## mecA (Adapter protein MecA) in Enterococcus faecalis [Q830U4]

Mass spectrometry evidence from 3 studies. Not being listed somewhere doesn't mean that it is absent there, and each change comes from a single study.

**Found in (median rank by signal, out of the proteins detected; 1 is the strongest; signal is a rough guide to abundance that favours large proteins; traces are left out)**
• cultured cells: no. 770 of 1700 (2 studies, 650 to 900)
• biofilm (Proteus mirabilis with Enterococcus faecalis): no. 2400 of 5000 (1 study)
• biofilm (Proteus mirabilis with Escherichia coli with Enterococcus faecalis): no. 2600 of 5700 (1 study)